== Proteome change in a (p)ppGpp-deficient Bacillus subtilis strain from late exponential to transition phase ==

A Bacillus subtilis 168 strain unable to synthesise the alarmones (p)ppGpp, (p)ppGpp0, was grown in LB at 37 °C and sampled in late exponential phase and 100 minutes later in transition phase. (p)ppGpp normally mediates the stringent response, which slows ribosome synthesis and reprograms metabolism when nutrients become limiting.

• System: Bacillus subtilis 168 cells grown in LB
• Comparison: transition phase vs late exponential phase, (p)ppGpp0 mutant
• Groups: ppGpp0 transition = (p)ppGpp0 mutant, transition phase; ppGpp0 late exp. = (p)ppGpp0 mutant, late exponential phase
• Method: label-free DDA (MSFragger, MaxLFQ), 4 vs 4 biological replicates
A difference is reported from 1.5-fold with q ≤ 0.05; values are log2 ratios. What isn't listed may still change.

Of 1046 proteins tested, 203 were higher and 52 lower in “ppGpp0 transition” than in “ppGpp0 late exp.”.

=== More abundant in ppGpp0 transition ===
• Manganese catalase (ydbD) [P80878]	+5.1, 4/4 agree
• Probable D-lyxose ketol-isomerase (ydaE) [P96578]	+5.0, 4/4 agree
• General stress protein 39 (ydaD) [P80873]	+4.9, 4/4 agree
• General stress protein 17M (yflT) [P80241]	+4.9, 4/4 agree
• Catalase X (katX) [P94377]	+4.8, 4/4 agree
• General stress protein 18 (yfkM) [P80876]	+4.6, 4/4 agree
• Uncharacterized oxidoreductase YhdF (yhdF) [O07575]	+4.5, 4/4 agree
• Uncharacterized oxidoreductase YhxD (yhxD) [P40398]	+4.3, 4/4 agree
• Ribosome hibernation promotion factor (yvyD) [P28368]	+4.0, 4/4 agree
• General stress protein 26 (ydaG) [P80238]	+3.9, 4/4 agree
• Catalase-2 (katE) [P42234]	+3.6, 4/4 agree
• Organic hydroperoxide resistance protein OhrB (ohrB) [P80242]	+3.6, 4/4 agree
• Putative lipid kinase BmrU (bmrU) [P39074]	+3.6, 4/4 agree
• Uncharacterized protein YjgD (yjgD) [O34681]	+3.5, 4/4 agree
• Uncharacterized protein YkgA (ykgA) [O34497]	+3.5, 4/4 agree
• Uncharacterized protein YfkI (yfkI) [O34418]	+3.3, 4/4 agree
• Ribonuclease R (rnr) [O32231]	+3.3, 4/4 agree
• AB hydrolase superfamily protein YfhM (yfhM) [O31581]	+3.1, 4/4 agree
• Putative thiamine pyrophosphate-containing protein YdaP (ydaP) [P96591]	+3.0, 4/4 agree
• Ornithine aminotransferase (rocD) [P38021]	+2.8, 4/4 agree
• Universal stress protein YxiE (yxiE) [P42297]	+2.7, 4/4 agree
• Uncharacterized protein YdhK (ydhK) [O05503]	+2.7, 4/4 agree
• Arginase (rocF) [P39138]	+2.7, 4/4 agree
• Glucose starvation-inducible protein B (gsiB) [P26907]	+2.6, 4/4 agree
• Co-chaperonin GroES (groES) [P28599]	+2.5, 4/4 agree
• Phosphoserine phosphatase RsbX (rsbX) [P17906]	+2.4, 4/4 agree
• Protein-arginine kinase activator protein (mcsA) [P37569]	+2.2, 4/4 agree
• Probable butyrate kinase (buk) [P54532]	+2.2, 4/4 agree
• RNA polymerase sigma-B factor (sigB) [P06574]	+2.2, 4/4 agree
• Glucose 1-dehydrogenase 2 (ycdF) [P80869]	+2.2, 4/4 agree
• 8-amino-7-oxononanoate synthase 1 (kbl) [O31777]	+2.1, 4/4 agree
• Uncharacterized protein YtxH (ytxH) [P40780]	+2.1, 4/4 agree
• Protein-arginine kinase (mcsB) [P37570]	+2.1, 4/4 agree
• Large ribosomal subunit protein bL31B (rpmE2) [O34967]	+2.0, 4/4 agree
• RsbT co-antagonist protein RsbRD (rsbRD) [P54504]	+2.0, 4/4 agree
• Probable phosphate butyryltransferase (yqiS) [P54530]	+2.0, 4/4 agree
• Galactose-1-phosphate uridylyltransferase (galT) [P39575]	+2.0, 4/4 agree
• Uncharacterized aminotransferase YhxA (yhxA) [P33189]	+2.0, 4/4 agree
• Chaperonin GroEL (groEL) [P28598]	+1.9, 4/4 agree
• Catabolic NAD-specific glutamate dehydrogenase RocG (rocG) [P39633]	+1.9, 4/4 agree
• UvrABC system protein B (uvrB) [P37954]	+1.9, 4/4 agree
• Probable metallo-hydrolase YhfI (yhfI) [O07607]	+1.9, 4/4 agree
• General stress protein Ctc (ctc) [P14194]	+1.9, 4/4 agree
• Dihydrolipoyl dehydrogenase (bfmBC) [P54533]	+1.9, 4/4 agree
• scyllo-inositol 2-dehydrogenase (NADP(+)) IolW (iolW) [O32223]	+1.8, 4/4 agree
• L-threonine 3-dehydrogenase (tdh) [O31776]	+1.8, 4/4 agree
• 2-oxoisovalerate dehydrogenase subunit alpha (bfmBAA) [P37940]	+1.7, 4/4 agree
• Succinate--CoA ligase [ADP-forming] subunit alpha (sucD) [P80865]	+1.7, 4/4 agree
• Succinate--CoA ligase [ADP-forming] subunit beta (sucC) [P80886]	+1.7, 4/4 agree
• Peptidyl-tRNA hydrolase (pth) [P37470]	+1.7, 4/4 agree
• Uncharacterized sugar epimerase YhfK (yhfK) [O07609]	+1.7, 4/4 agree
• Monothiol bacilliredoxin BrxC (brxC) [P39914]	+1.7, 4/4 agree
• Menaquinol:cytochrome c reductase iron-sulfur subunit (qcrA) [P46911]	+1.7, 4/4 agree
• UTP--glucose-1-phosphate uridylyltransferase (gtaB) [Q05852]	+1.7, 4/4 agree
• Acetyl-coenzyme A synthetase (acsA) [P39062]	+1.6, 4/4 agree
• Leucine dehydrogenase (yqiT) [P54531]	+1.6, 4/4 agree
• 2-oxoisovalerate dehydrogenase subunit beta (bfmBAB) [P37941]	+1.6, 4/4 agree
• 1-pyrroline-5-carboxylate dehydrogenase (rocA) [P39634]	+1.6, 4/4 agree
• Inositol-1-monophosphatase (suhB) [Q45499]	+1.6, 4/4 agree
• 1-pyrroline-5-carboxylate dehydrogenase 2 (putC) [P94391]	+1.5, 4/4 agree
• Aminomethyltransferase (gcvT) [P54378]	+1.5, 4/4 agree
• Lipoamide acyltransferase component of branched-chain alpha-keto acid dehydrogenase complex (bfmBB) [P37942]	+1.5, 4/4 agree
• Alanine dehydrogenase (ald) [Q08352]	+1.4, 4/4 agree
• Putative acetyltransferase YjbC (yjbC) [O31601]	+1.4, 4/4 agree
• Thioredoxin (trxA) [P14949]	+1.4, 4/4 agree
• Putative quinone oxidoreductase YhfP (yhfP) [O07615]	+1.4, 4/4 agree
• D-ribose pyranase (rbsD) [P36946]	+1.4, 4/4 agree
• Glyceraldehyde-3-phosphate dehydrogenase 2 (gapB) [O34425]	+1.4, 4/4 agree
• D-alanine aminotransferase (dat) [O07597]	+1.3, 2/2 agree
• 3-dehydroquinate dehydratase (yqhS) [P54517]	+1.3, 4/4 agree
• Ribose operon repressor (rbsR) [P36944]	+1.3, 4/4 agree
• Probable glycine dehydrogenase (decarboxylating) subunit 2 (gcvPB) [P54377]	+1.3, 4/4 agree
• UPF0478 protein YtxG (ytxG) [P40779]	+1.3, 4/4 agree
• Anti-sigma-B factor antagonist (rsbV) [P17903]	+1.3, 4/4 agree
• Alkaline phosphatase synthesis transcriptional regulatory protein PhoP (phoP) [P13792]	+1.3, 4/4 agree
• Putative mannose-6-phosphate isomerase YvyI (yvyI) [P39841]	+1.3, 4/4 agree
• Aconitate hydratase A (citB) [P09339]	+1.3, 4/4 agree
• Transcriptional regulatory protein CssR (cssR) [O32192]	+1.3, 4/4 agree
• Isocitrate dehydrogenase [NADP] (icd) [P39126]	+1.3, 4/4 agree
• Uncharacterized oxidoreductase YccK (yccK) [P46905]	+1.3, 4/4 agree
• Citrate synthase 2 (citZ) [P39120]	+1.3, 4/4 agree
• Superoxide dismutase [Mn] (sodA) [P54375]	+1.2, 4/4 agree
• UvrABC system protein A (uvrA) [O34863]	+1.2, 4/4 agree
• ATP-dependent Clp protease ATP-binding subunit ClpE (clpE) [O31673]	+1.2, 3/3 agree
• Putative peroxiredoxin YkuU (ykuU) [O34564]	+1.2, 3/3 agree
• Serine-protein kinase RsbW (rsbW) [P17904]	+1.2, 4/4 agree
• Nucleoside diphosphate kinase (ndk) [P31103]	+1.2, 4/4 agree
• Putative aldehyde dehydrogenase DhaS (dhaS) [O34660]	+1.2, 4/4 agree
• Probable glycine dehydrogenase (decarboxylating) subunit 1 (gcvPA) [P54376]	+1.2, 4/4 agree
• Probable acyl-CoA dehydrogenase (fadE) [O32176]	+1.2, 4/4 agree
• Succinate dehydrogenase iron-sulfur subunit (sdhB) [P08066]	+1.2, 4/4 agree
• Serine protease Do-like HtrB (htrB) [Q9R9I1]	+1.2, 4/4 agree
• Protein RecA (recA) [P16971]	+1.2, 4/4 agree
• Phosphotransferase enzyme IIA component PtsA (ptsA) [P50829]	+1.2, 4/4 agree
• Negative regulator of genetic competence ClpC/MecB (clpC) [P37571]	+1.1, 4/4 agree
• Transcription-repair-coupling factor (mfd) [P37474]	+1.1, 4/4 agree
• Uncharacterized protein YlbA (ylbA) [O34743]	+1.1, 4/4 agree
• Oligosaccharides import ATP-binding protein MsmX (msmX) [P94360]	+1.1, 4/4 agree
• Ribokinase (rbsK) [P36945]	+1.1, 4/4 agree
• General stress protein 20U (dps) [P80879]	+1.1, 4/4 agree
• Uncharacterized isomerase YfhB (yfhB) [O31570]	+1.1, 2/2 agree
• Uncharacterized protein YmcA (ymcA) [O31779]	+1.1, 4/4 agree
• 6-phosphogluconolactonase (pgl) [O34499]	+1.1, 4/4 agree
• Malate dehydrogenase (mdh) [P49814]	+1.1, 4/4 agree
• NAD kinase 2 (nadK2) [O34934]	+1.1, 4/4 agree
• Putative gamma-glutamylcyclotransferase YkqA (ykqA) [P39759]	+1.1, 4/4 agree
• Ribose import binding protein RbsB (rbsB) [P36949]	+1.1, 4/4 agree
• Uncharacterized oxidoreductase YvaG (yvaG) [O32229]	+1.1, 4/4 agree
• 2-hydroxymuconate tautomerase (ywhB) [P70994]	+1.0, 4/4 agree
• Uncharacterized protein YtzB (ytzB) [O32065]	+1.0, 4/4 agree
• Uncharacterized protein YuaE (yuaE) [O32078]	+1.0, 4/4 agree
• Cyclic di-AMP receptor B (darB) [O31698]	+1.0, 4/4 agree
• Cyclic di-AMP receptor A (darA) [P37538]	+1.0, 4/4 agree
• Probable 6-phospho-beta-glucosidase (licH) [P46320]	+1.0, 4/4 agree
• Uncharacterized HTH-type transcriptional regulator YkuM (ykuM) [O34827]	+1.0, 4/4 agree
• ATP-dependent Clp protease proteolytic subunit (clpP) [P80244]	+1.0, 4/4 agree
• Uncharacterized peptidase YqhT (yqhT) [P54518]	+1.0, 4/4 agree
• Probable enoyl-CoA hydratase (fadB) [P94549]	+1.0, 4/4 agree
• RNA-binding protein Hfq (hfq) [O31796]	+0.9, 4/4 agree
• NH(3)-dependent NAD(+) synthetase (nadE) [P08164]	+0.9, 4/4 agree
• Carboxylesterase (est) [O32232]	+0.9, 4/4 agree
• (R,R)-butanediol dehydrogenase (bdhA) [O34788]	+0.9, 4/4 agree
• FMN-dependent NADPH-azoreductase (azr) [O07529]	+0.9, 4/4 agree
• Putative aminopeptidase YhfE (yhfE) [O07603]	+0.9, 4/4 agree
• Uncharacterized HTH-type transcriptional regulator YvdT (yvdT) [O07001]	+0.9, 4/4 agree
• Maltose-6'-phosphate glucosidase (glvA) [P54716]	+0.9, 4/4 agree
• Phosphoenolpyruvate carboxykinase (ATP) (pckA) [P54418]	+0.8, 4/4 agree
• Small ribosomal subunit biogenesis GTPase RsgA (rsgA) [O34530]	+0.8, 4/4 agree
• Glyoxal reductase (yvgN) [O32210]	+0.8, 4/4 agree
• Oligopeptide-binding protein OppA (oppA) [P24141]	+0.8, 4/4 agree
• Uncharacterized protein YjoA (yjoA) [O34334]	+0.8, 4/4 agree
• Uncharacterized PIN and TRAM-domain containing protein YacL (yacL) [Q06754]	+0.8, 4/4 agree
• Surfactin synthase thioesterase subunit (srfAD) [Q08788]	+0.8, 4/4 agree
• Heme-degrading monooxygenase HmoB (hmoB) [P38049]	+0.8, 4/4 agree
• Peptidoglycan DL-endopeptidase CwlO (cwlO) [P40767]	+0.8, 3/3 agree
• Acetoin utilization protein AcuB (acuB) [P39066]	+0.8, 4/4 agree
• Probable hydrolase YhcX (yhcX) [P54608]	+0.8, 4/4 agree
• Putative phosphoesterase YjcG (yjcG) [O31629]	+0.8, 4/4 agree
• Uncharacterized protein YvyF (yvyF) [P39807]	+0.8, 2/2 agree
• Uncharacterized protein YwrF (ywrF) [O05220]	+0.8, 4/4 agree
• Aldo-keto reductase YhdN (yhdN) [P80874]	+0.8, 4/4 agree
• Fructose-1,6-bisphosphatase class 2 (glpX) [Q03224]	+0.8, 4/4 agree
• Succinate dehydrogenase flavoprotein subunit (sdhA) [P08065]	+0.8, 4/4 agree
• Putative NADP-dependent oxidoreductase YfmJ (yfmJ) [O34812]	+0.8, 4/4 agree
• Dihydrolipoyllysine-residue succinyltransferase component of 2-oxoglutarate dehydrogenase complex (odhB) [P16263]	+0.8, 4/4 agree
• RNA polymerase sigma-D factor (sigD) [P10726]	+0.8, 2/2 agree
• 2-C-methyl-D-erythritol 2,4-cyclodiphosphate synthase (ispF) [Q06756]	+0.8, 4/4 agree
• Lactate utilization protein C (lutC) [O32259]	+0.8, 4/4 agree
• Major biofilm matrix component (tasA) [P54507]	+0.8, 4/4 agree
• NAD-dependent malic enzyme 2 (maeA) [P45868]	+0.7, 2/2 agree
• Uncharacterized N-acetyltransferase YesJ (yesJ) [O31513]	+0.7, 4/4 agree
• Toxin YwqJ (ywqJ) [P96722]	+0.7, 3/3 agree
• Uncharacterized isochorismatase family protein PncA (pncA) [O32091]	+0.7, 4/4 agree
• Uncharacterized protein YneT (yneT) [Q45065]	+0.7, 4/4 agree
• Iron-uptake system-binding protein (feuA) [P40409]	+0.7, 4/4 agree
• Uncharacterized protein YjcH (yjcH) [O31630]	+0.7, 4/4 agree
• Protein translocase subunit SecA (secA) [P28366]	+0.7, 4/4 agree
• LOG family protein YvdD (yvdD) [O06986]	+0.7, 4/4 agree
• PhoH-like protein (phoH) [P46343]	+0.7, 4/4 agree
• Uncharacterized oxidoreductase YqkF (yqkF) [P54569]	+0.7, 4/4 agree
• HPr-like protein Crh (crh) [O06976]	+0.7, 4/4 agree
• Peptidyl-prolyl cis-trans isomerase B (ppiB) [P35137]	+0.7, 4/4 agree
• Ribose import ATP-binding protein RbsA (rbsA) [P36947]	+0.7, 4/4 agree
• Benzaldehyde dehydrogenase YfmT (yfmT) [O06478]	+0.7, 4/4 agree
• Lichenan-specific phosphotransferase enzyme IIB component (licB) [P46318]	+0.7, 4/4 agree
• Phosphopentomutase (drm) [P46353]	+0.7, 4/4 agree
• Stage V sporulation protein S (spoVS) [P45693]	+0.7, 4/4 agree
• N5-carboxyaminoimidazole ribonucleotide mutase (purE) [P12044]	+0.7, 4/4 agree
• Sigma-w pathway protein YsdB (ysdB) [P94520]	+0.7, 4/4 agree
• Probable metallo-hydrolase YybB (yybB) [P37502]	+0.7, 4/4 agree
• Probable tartrate dehydrogenase/decarboxylase (ycsA) [P42958]	+0.6, 4/4 agree
• Oxaloacetate tautomerase YisK (yisK) [O06724]	+0.6, 3/3 agree
• Cell cycle protein GpsB (gpsB) [P0CI74]	+0.6, 4/4 agree
• Translational regulator CsrA (csrA) [P33911]	+0.6, 4/4 agree
• 2-oxoglutarate dehydrogenase E1 component (odhA) [P23129]	+0.6, 4/4 agree
• Peptide methionine sulfoxide reductase MsrA (msrA) [P54154]	+0.6, 4/4 agree
• Putative phosphatase YhcW (yhcW) [P54607]	+0.6, 4/4 agree
• Probable 2-ketogluconate reductase (yvcT) [O32264]	+0.6, 4/4 agree
• Transcriptional regulatory protein DegU (degU) [P13800]	+0.6, 4/4 agree
• Aldo-keto reductase IolS (iolS) [P46336]	+0.6, 4/4 agree

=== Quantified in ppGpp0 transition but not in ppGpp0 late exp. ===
• Uncharacterized protein YhfH (yhfH) [O07606]	4/4 replicates
• Putative 3-methyladenine DNA glycosylase (yxlJ) [P94378]	4/4 replicates
• Acetoin:2,6-dichlorophenolindophenol oxidoreductase subunit alpha (acoA) [O31404]	4/4 replicates
• Uncharacterized protein YebG (yebG) [O34700]	4/4 replicates
• Uncharacterized protein YczO (yczO) [C0H3V3]	4/4 replicates
• UPF0047 protein YugU (yugU) [O05243]	4/4 replicates
• Dihydrolipoyllysine-residue acetyltransferase component of acetoin cleaving system (acoC) [O31550]	4/4 replicates
• Acetoin:2,6-dichlorophenolindophenol oxidoreductase subunit beta (acoB) [O34591]	4/4 replicates
• Uncharacterized protein YflH (yflH) [O34306]	4/4 replicates
• Stress response protein NhaX (nhaX) [O07552]	4/4 replicates
• Probable oligo-1,6-glucosidase 2 (ycdG) [O34364]	4/4 replicates
• Putative sugar lactone lactonase YvrE (yvrE) [O34940]	4/4 replicates
• Uncharacterized N-acetyltransferase YlbP (ylbP) [O34468]	4/4 replicates
• Dihydrolipoyl dehydrogenase (acoL) [O34324]	4/4 replicates
• Protein RocB (rocB) [P39635]	4/4 replicates
• Acetoin utilization protein AcuA (acuA) [P39065]	4/4 replicates
• Response regulator aspartate phosphatase A (rapA) [Q00828]	4/4 replicates
• Polyketide biosynthesis malonyl CoA-acyl carrier protein transacylase PksC (pksC) [O34825]	4/4 replicates
• NAD-dependent malic enzyme 3 (malS) [O34389]	4/4 replicates
• 3-ketoacyl-CoA thiolase (fadA) [O32177]	4/4 replicates
• Putative major teichoic acid biosynthesis protein C (tagC) [P27622]	4/4 replicates
• Toxin YokI (yokI) [O31998]	4/4 replicates
• Thiol-disulfide oxidoreductase YkuV (ykuV) [O31699]	4/4 replicates

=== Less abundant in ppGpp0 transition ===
• UDP-N-acetylglucosamine 1-carboxyvinyltransferase 1 (murAA) [P70965]	-1.1, 4/4 agree
• Polyisoprenyl-teichoic acid--peptidoglycan teichoic acid transferase TagT (tagT) [Q7WY78]	-1.1, 3/3 agree
• UPF0741 protein YwzC (ywzC) [O32280]	-1.1, 4/4 agree
• D-alanine--D-alanyl carrier protein ligase (dltA) [P39581]	-1.1, 4/4 agree
• PTS system glucose-specific EIICBA component (ptsG) [P20166]	-0.9, 4/4 agree
• Phosphoenolpyruvate-protein phosphotransferase (ptsI) [P08838]	-0.9, 4/4 agree
• Probable dual-specificity RNA methyltransferase RlmN (rlmN) [O34617]	-0.9, 4/4 agree
• Aspartate carbamoyltransferase catalytic subunit (pyrB) [P05654]	-0.9, 4/4 agree
• Immunity protein WapI (wapI) [Q07836]	-0.8, 4/4 agree
• Teichoic acid poly(glycerol phosphate) polymerase (tagF) [P13485]	-0.8, 4/4 agree
• L-asparaginase 1 (ansA) [P26900]	-0.8, 4/4 agree
• PTS system trehalose-specific EIIBC component (treP) [P39794]	-0.8, 4/4 agree
• 5-amino-6-(5-phospho-D-ribitylamino)uracil phosphatase YcsE (ycsE) [P42962]	-0.8, 2/2 agree
• Pyruvate dehydrogenase E1 component subunit beta (pdhB) [P21882]	-0.8, 4/4 agree
• 23S rRNA (uracil-C(5))-methyltransferase RlmCD (rlmCD) [O31503]	-0.8, 2/2 agree
• Asparagine synthetase [glutamine-hydrolyzing] 1 (asnB) [P54420]	-0.8, 4/4 agree
• Uncharacterized protein YwpF (ywpF) [P94588]	-0.8, 4/4 agree
• DNA gyrase subunit A (gyrA) [P05653]	-0.7, 4/4 agree
• Uncharacterized ABC transporter ATP-binding protein YybJ (yybJ) [P37494]	-0.7, 4/4 agree
• Carbamoyl phosphate synthase pyrimidine-specific large chain (pyrAB) [P25994]	-0.7, 4/4 agree
• Amino-acid carrier protein AlsT (alsT) [Q45068]	-0.7, 3/3 agree
• General stress protein 16U (yceD) [P80875]	-0.7, 4/4 agree
• Uncharacterized protein YdjI (ydjI) [O34789]	-0.7, 4/4 agree
• tRNA hydroxylation protein P1 (trhP1) [O32034]	-0.7, 4/4 agree
• Protein DltD (dltD) [P39578]	-0.7, 4/4 agree
• DNA-directed RNA polymerase subunit beta (rpoB) [P37870]	-0.7, 4/4 agree
• Methionine import ATP-binding protein MetN (metN) [O32169]	-0.7, 4/4 agree
• ATP synthase subunit beta (atpD) [P37809]	-0.7, 4/4 agree
• Xanthine phosphoribosyltransferase (xpt) [P42085]	-0.7, 4/4 agree
• Large ribosomal subunit protein bL19 (rplS) [O31742]	-0.7, 4/4 agree
• Uracil permease (pyrP) [P39766]	-0.7, 4/4 agree
• DNA-directed RNA polymerase subunit delta (rpoE) [P12464]	-0.6, 4/4 agree
• DNA topoisomerase 3 (topB) [P96583]	-0.6, 3/3 agree
• Ribonucleoside-diphosphate reductase subunit alpha (nrdE) [P50620]	-0.6, 4/4 agree
• Lipoyl synthase (lipA) [O32129]	-0.6, 4/4 agree
• Small ribosomal subunit protein bS1 homolog (ypfD) [P38494]	-0.6, 4/4 agree
• Uncharacterized protein YceH (yceH) [O34833]	-0.6, 4/4 agree
• Aerobic glycerol-3-phosphate dehydrogenase (glpD) [P18158]	-0.6, 4/4 agree
• Uncharacterized protein YoeB (yoeB) [O34841]	-0.6, 4/4 agree
• Elongation factor G (fusA) [P80868]	-0.6, 4/4 agree
• Global transcriptional regulator Spx (spx) [O31602]	-0.6, 2/2 agree
• Type III pantothenate kinase (coaX) [P37564]	-0.6, 4/4 agree
• Argininosuccinate synthase (argG) [O34347]	-0.6, 3/3 agree
• Type II methyltransferase M1.BsuMI (ydiO) [O34939]	-0.6, 4/4 agree
• Protein translocase subunit SecY (secY) [P16336]	-0.6, 4/4 agree
• Glycine betaine transport ATP-binding protein OpuAA (opuAA) [P46920]	-0.6, 4/4 agree
• PTS system mannose-specific EIIBCA component (manP) [O31645]	-0.6, 4/4 agree
• C4-dicarboxylate transport protein (dctA) [P96603]	-0.6, 4/4 agree
• Trigger factor (tig) [P80698]	-0.6, 4/4 agree
• Poly(glycerol-phosphate) alpha-glucosyltransferase (tagE) [P13484]	-0.6, 4/4 agree
• Sporulation-control protein spo0M (spo0M) [P71088]	-0.6, 4/4 agree
• DNA-directed RNA polymerase subunit beta' (rpoC) [P37871]	-0.6, 4/4 agree

The rise is dominated by the general stress response controlled by σB: σB itself, its regulator RsbX and many of its target proteins (YfkM, YdaD, YdaG, YflT, catalases KatE and KatX, OhrB, GsiB) increase strongly. Proteins of glucose uptake (PtsG, PtsI), teichoic acid synthesis and pyrimidine biosynthesis fall modestly.